Ribosomal_L18e/L15P domain-containing protein (A0A287EWL1) in Hordeum vulgare

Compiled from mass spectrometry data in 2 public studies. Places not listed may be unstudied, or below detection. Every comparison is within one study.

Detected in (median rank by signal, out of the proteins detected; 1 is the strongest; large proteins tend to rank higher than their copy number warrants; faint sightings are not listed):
root  #400 of 1900 (1 study)
shoot  #400 of 1800 (1 study)
root tip  #1100 of 3900 (1 study)

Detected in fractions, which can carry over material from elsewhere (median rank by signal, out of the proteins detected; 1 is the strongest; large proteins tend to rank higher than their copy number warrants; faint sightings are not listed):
root tip, chromosome-depleted fraction  #250 of 4200 (1 study)
root tip, chromosomes  #320 of 3400 (1 study)